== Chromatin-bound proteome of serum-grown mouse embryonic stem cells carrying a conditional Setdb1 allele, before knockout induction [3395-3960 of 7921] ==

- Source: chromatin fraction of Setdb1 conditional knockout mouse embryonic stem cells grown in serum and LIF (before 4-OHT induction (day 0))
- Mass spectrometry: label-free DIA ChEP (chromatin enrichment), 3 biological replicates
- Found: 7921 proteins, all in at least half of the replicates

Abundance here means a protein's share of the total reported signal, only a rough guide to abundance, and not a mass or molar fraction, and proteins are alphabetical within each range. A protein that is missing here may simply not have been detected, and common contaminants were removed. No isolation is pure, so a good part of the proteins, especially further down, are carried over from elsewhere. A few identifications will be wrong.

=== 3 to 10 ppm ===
A630089N07Rik; Aamp; Aar2; Aasdh; Aasdhppt: annotated in: cytoplasm and cytosol; Abcc4: annotated in: basolateral cell membrane and apical cell membrane; Abitram: annotated in: nucleus and cell projection; Abraxas2: annotated in: cytoplasm and nucleus; Acaca: annotated in: cytoplasm and cytosol; Acadm: annotated in: mitochondrion; Acads: annotated in: mitochondrion; Aco1: annotated in: cytoplasm and cytosol; Acot7: annotated in: cytoplasm and cytosol; Acsl4: annotated in: mitochondrion and peroxisome; Actr1a: annotated in: cytoplasm and cytoskeleton; Acy1: annotated in: cytoplasm; Adat3; Agap1: annotated in: cytoplasm.
Agpat4: annotated in: endoplasmic reticulum; Aimp1: annotated in: nucleus and cytoplasm; Akirin2: annotated in: nucleus and cytoplasm; Alg2: annotated in: endoplasmic reticulum; Alkbh2: annotated in: nucleus and nucleolus; Ammecr1: annotated in: nucleus; Amt: annotated in: mitochondrion; Anapc2; Anapc4: annotated in: nucleus; Anapc5: annotated in: nucleus and cytoplasm; Ankhd1; Ankle2: annotated in: endoplasmic reticulum; Ankrd12; Ankrd17: annotated in: cytoplasm and nucleus; Anxa4: annotated in: zymogen granule membrane; Arb2a: annotated in: nucleus and cytoplasm; Arcn1: annotated in: cytoplasm and Golgi; Arfgef2: annotated in: cytoplasm and membrane.
Arhgap35: annotated in: cytoplasm and cytoskeleton; Arhgap5: annotated in: cytoplasm and cell membrane; Arhgef11; Arhgef7: annotated in: cell junction and focal adhesion; Arl8a: annotated in: late endosome membrane and lysosome; Armc5: annotated in: nucleus and chromosome; Arpc1a: annotated in: cytoplasm and cytoskeleton; Arpc1b: annotated in: cytoplasm and cytoskeleton; Arpc2: annotated in: cytoplasm and cytoskeleton; Arpc5: annotated in: cytoplasm and cytoskeleton; Asap2: annotated in: cytoplasm and Golgi; Ash1l: annotated in: nucleus and cell junction; Asph: annotated in: endoplasmic reticulum and sarcoplasmic reticulum membrane; Aspm: annotated in: cytoplasm and cytoskeleton; Asxl1: annotated in: nucleus; Atg16l1: annotated in: cytoplasm and preautophagosomal structure membrane; Atg7: annotated in: cytoplasm and preautophagosomal structure; Atp2b1: annotated in: cell membrane and basolateral cell membrane.
Atp5f1c: annotated in: mitochondrion; Atp5if1: annotated in: mitochondrion; Atp5pb: annotated in: mitochondrion; Atp6v0d1: annotated in: membrane and lysosome; Atp6v1c1: annotated in: cytoplasmic vesicle and secretory vesicle; Atp6v1e1: annotated in: apical cell membrane and cytoplasmic vesicle; Atxn7: annotated in: nucleus and nucleolus; Aunip: annotated in: nucleus and chromosome; Auts2: annotated in: nucleus and cytoplasm; Babam2: annotated in: cytoplasm and nucleus; Bahd1: annotated in: nucleus and chromosome; Bcl10: annotated in: cytoplasm and membrane raft; Becn1: annotated in: cytoplasm and Golgi; Bex1: annotated in: nucleus and cytoplasm; Birc2: annotated in: cytoplasm and nucleus; Birc5: annotated in: cytoplasm and nucleus; Bles03; Blzf1: annotated in: Golgi.
Brat1: annotated in: nucleus and cytoplasm; Btbd10: annotated in: nucleus and cytoplasm; Cab39l; Cacna1a; Cald1; Camsap3: annotated in: cytoplasm and cytoskeleton; Capg; Capns1; Casp2; Cbx6; Cbx8: annotated in: nucleus and chromosome; Ccdc112; Ccdc14: annotated in: cytoplasm and cytoskeleton; Ccdc160; Ccdc47: annotated in: endoplasmic reticulum and rough endoplasmic reticulum membrane; Ccdc77; Ccnb2; Ccnc.
Cdc123: annotated in: cytoplasm; Cdc14b; Cdc42bpb: annotated in: cytoplasm and cell membrane; Cdc5lrt1; Cdca7: annotated in: nucleus and cytoplasm; Cdk4: annotated in: cytoplasm and nucleus; Cdkl5; Cdkn2aipnl; Cenatac; Cenpb: annotated in: nucleus and chromosome; Cep170b: annotated in: cytoplasm and cytoskeleton; Cep43: annotated in: cytoplasm and cytoskeleton; Cep44: annotated in: cytoplasm and cytoskeleton; Cep97: annotated in: cytoplasm and cytoskeleton; Chmp2b: annotated in: cytoplasm and cytosol; Cip2a: annotated in: cytoplasm and chromosome; Cisd2: annotated in: endoplasmic reticulum and mitochondrion; Cks2.
Clasp1; Cnot1: annotated in: cytoplasm and p-body; Cntrob: annotated in: cytoplasm and cytoskeleton; Coasy: annotated in: cytoplasm and mitochondrion; Cobl: annotated in: cell membrane and cytoplasm; Cog3; Colgalt1: annotated in: endoplasmic reticulum; Copb1: annotated in: cytoplasm and Golgi; Crk: annotated in: cytoplasm and cell membrane; Crlf3: annotated in: cytoplasm; Cryzl1: annotated in: early endosome; Cstb: annotated in: cytoplasm; Ctps1: annotated in: cytoplasm and cytosol; Cttn: annotated in: cytoplasm and cytoskeleton; Cuedc2: annotated in: cytoplasm and nucleus; Cul7: annotated in: cytoplasm and cytoskeleton; Cyrib: annotated in: membrane and mitochondrion; Dcaf4.
Dcaf5; Dck: annotated in: nucleus; Dcp1a: annotated in: cytoplasm and p-body; Dctn2: annotated in: cytoplasm and cytoskeleton; Dcun1d1: annotated in: nucleus and cytoplasm; Ddah1; Ddb2: annotated in: nucleus and chromosome; Ddost: annotated in: endoplasmic reticulum; Def6; Denr: annotated in: cytoplasm; Dffb: annotated in: cytoplasm and nucleus; Dgke: annotated in: membrane and cytoplasm; Diaph1; Dlat: annotated in: mitochondrion; Dmrtb1: annotated in: nucleus; Dmxl1; Dnajb12: annotated in: endoplasmic reticulum and nucleus; Dnajc25: annotated in: membrane.
Dnd1: annotated in: nucleus and cytoplasm; Dock1: annotated in: cytoplasm and membrane; Dock7: annotated in: cell projection and axon; Dohh; Dph6; Dph7; Dpp3: annotated in: cytoplasm and cytosol; Drg1: annotated in: nucleus and cytoplasm; Dusp12: annotated in: nucleus and cytoplasm; Dusp3: annotated in: nucleus and cytoplasm; Dysf: annotated in: cell membrane and sarcolemma; E2f6: annotated in: nucleus; Ecd: annotated in: cytoplasm and nucleus; Ecm1: annotated in: secreted and extracellular space; Edc3: annotated in: cytoplasm and p-body; Efhd2; Efl1; Eif2b3.
Eif2b4: annotated in: cytoplasm and cytosol; Eif2d: annotated in: cytoplasm; Eif4g3; Elavl2; Elp4: annotated in: cytoplasm and nucleus; Eml2: annotated in: cytoplasm and cytoskeleton; Enox2: annotated in: cell membrane and secreted; Epha2: annotated in: cell membrane and cell projection; Epm2aip1: annotated in: endoplasmic reticulum; Eps8l2: annotated in: cytoplasm and cell projection; Ercc1: annotated in: nucleus; Exoc4: annotated in: midbody and midbody ring; F13a1: annotated in: cytoplasm and secreted; Fads1: annotated in: endoplasmic reticulum and mitochondrion; Faf2: annotated in: cytoplasm and lipid droplet; Fam118a: annotated in: membrane; Fbh1: annotated in: nucleus and chromosome; Fbxo15.
Fbxo42; Fbxo5: annotated in: nucleus and cytoplasm; Fbxw7: annotated in: nucleus and nucleoplasm; Fermt3: annotated in: cell projection and podosome; Fibp: annotated in: nucleus and endomembrane system; Fkbp8: annotated in: mitochondrion; Flii: annotated in: nucleus and cytoplasm; Flywch2; Fnbp1l; Foxn2; Foxn3: annotated in: nucleus; Fsd1: annotated in: cytoplasm and cytoskeleton; G6pdx: annotated in: cytoplasm and cytosol; Gatad1: annotated in: nucleus; Gbx2: annotated in: nucleus; Gfus; Gigyf2; Gins3: annotated in: nucleus and chromosome.
Gipc1: annotated in: cytoplasm and membrane; Git2; Gm14305; Gm14412; Gm14443; Gm2004; Gm21992; Gm28043; Gm3604; Gmeb1: annotated in: nucleus and cytoplasm; Gmpr2; Gng5: annotated in: cell membrane; Gpank1; Gpatch2: annotated in: nucleus and nucleolus; Grb7: annotated in: cytoplasm and cell projection; Grhl2: annotated in: nucleus and membrane; Gsk3a; Gsk3b: annotated in: cytoplasm and nucleus.
Gstt3: annotated in: cytoplasm; Gtse1: annotated in: cytoplasm and cytoskeleton; Habp2: annotated in: secreted; Hars2: annotated in: mitochondrion; Haus7: annotated in: cytoplasm and cytoskeleton; Haus8: annotated in: cytoplasm and cytoskeleton; Hbp1: annotated in: nucleus; Hbs1l: annotated in: cytoplasm; Hdac5; Heatr5b: annotated in: cytoplasm and perinuclear region; Hectd1; Hgh1; Hivep1: annotated in: nucleus; Hmbox1: annotated in: nucleus and cytoplasm; Hmox2: annotated in: microsome membrane and endoplasmic reticulum; Hpcal1: annotated in: membrane; Hsbp1: annotated in: nucleus; Hsf1: annotated in: nucleus and cytoplasm.
Hspa4l: annotated in: cytoplasm and nucleus; Hspe1: annotated in: mitochondrion; Hspg2; Ibtk: annotated in: cytoplasm and membrane; Idh3b; Ift74: annotated in: cell projection and cilium; Igf2r: annotated in: Golgi and endosome membrane; Ilk: annotated in: cell junction and focal adhesion; Ilvbl: annotated in: endoplasmic reticulum; Immt: annotated in: mitochondrion; Impa1; Inpp5b: annotated in: cytoplasm and cytosol; Inppl1: annotated in: cytoplasm and cytosol; Iqgap2; Ireb2: annotated in: cytoplasm; Ist1: annotated in: cytoplasmic vesicle and cytoplasm; Itpa: annotated in: cytoplasm; Itpr3: annotated in: endoplasmic reticulum and cytoplasmic vesicle.
Itsn2; Kank2: annotated in: cytoplasm and mitochondrion; Kank3; Kctd20: annotated in: cytoplasm; Kdm7a: annotated in: nucleus; Kdsr: annotated in: endoplasmic reticulum; Kif13b; Kif3b: annotated in: cytoplasm and cytoskeleton; Klf11: annotated in: nucleus; Klf16: annotated in: nucleus; Klf2: annotated in: nucleus; Klhl22: annotated in: cytoplasm and cytosol; Lamb1: annotated in: secreted and extracellular space; Lin37; Lire1: annotated in: nucleus and nucleolus; Lmo7; Lpin1: annotated in: mitochondrion and cytoplasm; Lrba.
Lrrc57: annotated in: membrane; Lsm10: annotated in: nucleus; Lzic; Maco1: annotated in: rough endoplasmic reticulum membrane and nucleus; Magi1: annotated in: cytoplasm and cell membrane; Maml1: annotated in: nucleus; Man2c1: annotated in: cytoplasm; Manf: annotated in: secreted and endoplasmic reticulum; Map1lc3a: annotated in: endomembrane system and cytoplasmic vesicle; Map1s: annotated in: nucleus and cytoplasm; Map6: annotated in: cytoplasm and cytoskeleton; Map7d2: annotated in: cytoplasm and cytoskeleton; Mapk7: annotated in: cytoplasm and nucleus; Mapkapk3: annotated in: nucleus and cytoplasm; Mapkapk5: annotated in: cytoplasm and nucleus; Marcksl1: annotated in: cytoplasm and cytoskeleton; Marf1: annotated in: peroxisome; Mcts2: annotated in: cytoplasm.
Med18: annotated in: nucleus; Mef2b: annotated in: nucleus; Mettl18: annotated in: cytoplasm and cytosol; Mettl6: annotated in: cytoplasm and nucleus; Mia2; Mier3: annotated in: nucleus; Mis18a: annotated in: nucleus and chromosome; Mocs3: annotated in: cytoplasm and cytosol; Morc4: annotated in: nucleus; Mpdu1; Mpst: annotated in: cytoplasm and mitochondrion; Mri1: annotated in: cytoplasm and nucleus; Mrpl39: annotated in: mitochondrion; Msi1: annotated in: cytoplasm and nucleus; Msi2: annotated in: cytoplasm; Msto1: annotated in: mitochondrion and cytoplasm; Mtmr7: annotated in: cytoplasm and endomembrane system; Myg1: annotated in: nucleus and nucleoplasm.
Myo5b: annotated in: cytoplasm; Myof: annotated in: cell membrane and nucleus; Myorg: annotated in: nucleus and endoplasmic reticulum; N4bp2; Naa10: annotated in: cytoplasm and nucleus; Naa25: annotated in: cytoplasm; Nabp1: annotated in: nucleus; Nabp2: annotated in: nucleus; Nadk; Nbas; Nck1: annotated in: cytoplasm and endoplasmic reticulum; Nckipsd: annotated in: nucleus; Nedd1: annotated in: cytoplasm and cytoskeleton; Nefh: annotated in: cytoplasm and cytoskeleton; Nefl: annotated in: cell projection and axon; Nek1: annotated in: nucleus and cytoplasm; Nemp1: annotated in: nucleus; Nfx1: annotated in: nucleus.
Nisch: annotated in: cell membrane and cytoplasm; Nomo1: annotated in: endoplasmic reticulum; Nr2c2; Nrm: annotated in: nucleus; Nsdhl: annotated in: endoplasmic reticulum and lipid droplet; Nubp1: annotated in: cytoplasm and nucleus; Nudt9: annotated in: mitochondrion; Nuf2: annotated in: nucleus and chromosome; Nufip2: annotated in: nucleus and cytoplasm; Nup42; Nxn: annotated in: cytoplasm and cytosol; Nxt1: annotated in: nucleus and cytoplasm; Obi1; Oip5: annotated in: nucleus and chromosome; Osbpl1a: annotated in: late endosome; Otud4: annotated in: cytoplasm and nucleus; Otud5: annotated in: nucleus; Otulin: annotated in: cytoplasm.
Pacrgl; Pacsin2: annotated in: cytoplasm and cytoskeleton; Pafah1b3: annotated in: cytoplasm; Pafah2: annotated in: cytoplasm and membrane; Pals2: annotated in: membrane; Pan2: annotated in: cytoplasm and p-body; Pank1: annotated in: nucleus and nucleolus; Papss1; Pawr: annotated in: cytoplasm and nucleus; Pbdc1; Pck2: annotated in: mitochondrion; Pclaf: annotated in: nucleus and cytoplasm; Pcmt1: annotated in: cytoplasm and cytosol; Pdlim2: annotated in: cytoplasm and cytoskeleton; Pdlim5: annotated in: postsynaptic density and presynapse; Pepd; Pex19: annotated in: cytoplasm and peroxisome; Pgm2: annotated in: cytoplasm and cytosol.
Pgm3; Phb1: annotated in: mitochondrion and nucleus; Phb2: annotated in: mitochondrion and cytoplasm; Phpt1: annotated in: cytoplasm; Pias1: annotated in: nucleus and pml body; Pik3c2a: annotated in: cell membrane and cytoplasmic vesicle; Pkn2: annotated in: cytoplasm and nucleus; Pknox1: annotated in: nucleus; Pkp2: annotated in: nucleus and cell junction; Pla2g6: annotated in: cytoplasm and cell membrane; Plcg2: annotated in: membrane raft; Plekha1: annotated in: cytoplasm and cell membrane; Plekhh1; Plekhm1: annotated in: autolysosome membrane and endosome membrane; Plekhm3: annotated in: cytoplasm and Golgi; Plk4: annotated in: cytoplasm and cytoskeleton; Plpbp; Plxna1: annotated in: cell membrane.
Pmf1: annotated in: nucleus and chromosome; Pnpt1: annotated in: cytoplasm and mitochondrion; Poldip2: annotated in: mitochondrion and nucleus; Polm: annotated in: nucleus; Polq: annotated in: nucleus and chromosome; Polr2l: annotated in: nucleus and nucleolus; Polr3d: annotated in: nucleus; Ppp1r12c: annotated in: cytoplasm and cytoskeleton; Ppp1r14a: annotated in: cytoplasm; Ppp2ca: annotated in: cytoplasm and nucleus; Ppp4r3b: annotated in: cytoplasm and cytoskeleton; Ppp6c: annotated in: mitochondrion and cytoplasm; Prdm1: annotated in: nucleus and cytoplasm; Prdm14: annotated in: nucleus; Prmt9: annotated in: cytoplasm; Psma3: annotated in: cytoplasm and nucleus; Psmb2: annotated in: cytoplasm and nucleus; Psme4: annotated in: cytoplasm and cytosol.
Pten; Ptgis: annotated in: endoplasmic reticulum; Ptprf: annotated in: membrane; Pus3: annotated in: nucleus; Pwwp2a: annotated in: nucleus; Q3U6N9 (UPF0488 protein C8orf33 homolog); Q8K039 (Uncharacterized protein KIAA1143 homolog); Qdpr; Rab21: annotated in: endoplasmic reticulum and Golgi; Rab25: annotated in: cell membrane and cell projection; Rab9a: annotated in: cell membrane and endoplasmic reticulum; Raf1: annotated in: cytoplasm and cell membrane; Rai14: annotated in: cytoplasm and cytoskeleton; Ralgps2: annotated in: cytoplasm and cell membrane; Ranbp10: annotated in: cytoplasm and nucleus; Ranbp17: annotated in: cytoplasm and nucleus; Rb1: annotated in: nucleus and cytoplasm; Rbm12b1.
Reep3: annotated in: endoplasmic reticulum; Ric8a: annotated in: cytoplasm and cell cortex; Rida: annotated in: cytoplasm and nucleus; Ring1: annotated in: nucleus; Riok2: annotated in: cytoplasm; Riok3: annotated in: cytoplasm; Rock2: annotated in: cytoplasm and cell membrane; Rplp2; Rps6ka6; Rps6kb1: annotated in: cytoplasm and synapse; Rps6kb2: annotated in: cytoplasm and nucleus; Rraga: annotated in: cytoplasm and nucleus; Rtel1: annotated in: nucleus; Sapcd2: annotated in: cytoplasm and nucleus; Sars2: annotated in: mitochondrion; Scyl1: annotated in: cytoplasm and cytoskeleton; Senp2: annotated in: nucleus and nuclear pore complex; Sfn: annotated in: cytoplasm and nucleus.
Sgf29: annotated in: nucleus; Sh3bp1: annotated in: cell projection and cell junction; Shc1: annotated in: cytoplasm and cell junction; She; Shtn1: annotated in: perikaryon and cell projection; Siva1: annotated in: cytoplasm and nucleus; Ska1: annotated in: cytoplasm and cytoskeleton; Slc12a2: annotated in: basolateral cell membrane; Slc25a1: annotated in: mitochondrion; Slc2a1: annotated in: cell membrane and photoreceptor inner segment; Slc7a5: annotated in: apical cell membrane and cell membrane; Slc7a6os: annotated in: cytoplasm and nucleus; Slx4ip; Smad5: annotated in: cytoplasm and nucleus; Smyd2: annotated in: cytoplasm and cytosol; Snapc1: annotated in: nucleus; Snta1; Sntb2: annotated in: membrane and cytoplasmic vesicle.
Snx15: annotated in: cytoplasm and membrane; Snx8: annotated in: early endosome membrane; Snx9: annotated in: cytoplasmic vesicle membrane and cell membrane; Spcs1; Sptlc1: annotated in: endoplasmic reticulum; Sri: annotated in: cytoplasm and sarcoplasmic reticulum membrane; Srp9: annotated in: cytoplasm; Stim2: annotated in: endoplasmic reticulum; Strn: annotated in: cytoplasm and membrane; Strn4: annotated in: cytoplasm and membrane; Sufu: annotated in: cytoplasm and nucleus; Sugp2: annotated in: nucleus; Syk: annotated in: cell membrane and cytoplasm; Tacc2: annotated in: cytoplasm and nucleus; Tada3: annotated in: nucleus; Taf4b; Tagln: annotated in: cytoplasm; Talpid3: annotated in: cytoplasm and cytoskeleton.
Tanc1: annotated in: postsynaptic density; Taok2: annotated in: cytoplasmic vesicle membrane and cytoplasm; Tarbp1; Tbc1d15: annotated in: cytoplasm; Tbc1d24: annotated in: cell membrane and cytoplasm; Tbc1d31: annotated in: cytoplasm and cytoskeleton; Tbca: annotated in: cytoplasm and cytoskeleton; Tbcc; Tbcd: annotated in: cell junction and tight junction; Tcea2: annotated in: nucleus; Tcl1; Tcp11: annotated in: membrane and cell projection; Tdrd12; Tdrp: annotated in: nucleus and cytoplasm; Tent2: annotated in: cytoplasm and nucleus; Tgif2: annotated in: nucleus; Tgs1: annotated in: cytoplasm and nucleus; Thada.
Thoc2l; Tmco1: annotated in: endoplasmic reticulum and Golgi; Tmem41b: annotated in: endoplasmic reticulum and endomembrane system; Tmx1: annotated in: endoplasmic reticulum and mitochondrion; Tmx2: annotated in: endoplasmic reticulum and mitochondrion; Tmx3: annotated in: endoplasmic reticulum; Tns3; Tpm4: annotated in: cytoplasm and cytoskeleton; Trappc11: annotated in: Golgi; Trim37: annotated in: chromosome and cytoplasm; Trim8; Trps1; Tsen54: annotated in: nucleus and nucleolus; Tsfm: annotated in: mitochondrion; Tubb3: annotated in: cytoplasm and cytoskeleton; Tubg1: annotated in: cytoplasm and cytoskeleton; Tubgcp3: annotated in: cytoplasm and cytoskeleton; Tut7: annotated in: cytoplasm.
Txlna; Txndc15: annotated in: cell projection and cilium membrane; Tyms: annotated in: nucleus and cytoplasm; U2af1l4; Ube2v1: annotated in: nucleus; Ube3c; Ufm1: annotated in: nucleus and cytoplasm; Uggt1: annotated in: endoplasmic reticulum; Unc119b: annotated in: cell projection and cilium; Uri1: annotated in: nucleus and cytoplasm; Usp47; Usp8: annotated in: cytoplasm and nucleus; Vdac1: annotated in: mitochondrion and cell membrane; Vdac2: annotated in: mitochondrion and membrane; Vdac3: annotated in: mitochondrion and membrane; Vps52: annotated in: Golgi and endosome membrane; Vwa5a; Wars1: annotated in: cytoplasm.
Wdr6: annotated in: cytoplasm; Wdr73: annotated in: cytoplasm and cytoskeleton; Wdr77: annotated in: nucleus and cytoplasm; Xntrpc; Xrcc4: annotated in: nucleus and chromosome; Yes1: annotated in: cell membrane and cytoplasm; Ykt6: annotated in: cytoplasm and cytosol; Yme1l1: annotated in: mitochondrion; Zbed4: annotated in: cytoplasm and nucleus; Zbtb47; Zbtb48: annotated in: nucleus and chromosome; Zc3h3: annotated in: nucleus; Zc3h7a; Zc4h2: annotated in: cytoplasm and nucleus; Zcchc17: annotated in: nucleus and nucleolus; Zfp1; Zfp212; Zfp236.
Zfp266; Zfp280b; Zfp383; Zfp560; Zfp59: annotated in: nucleus; Zfp600; Zfp652; Zfp961; Zfp968; Zfp988; Zmat5: annotated in: nucleus; Zmiz1: annotated in: nucleus and nucleoplasm; Zmym6; Znf271: annotated in: nucleus; Znf287: annotated in: nucleus; Znf329: annotated in: nucleus; Znf496: annotated in: nucleus; Znf511: annotated in: nucleus.
Znf652: annotated in: nucleus; Znf8: annotated in: nucleus; Znf800: annotated in: nucleus; Znfx1: annotated in: mitochondrion and cytoplasm; Zrsr2-ps1: annotated in: nucleus; Zscan25; Zswim3; Zyg11b.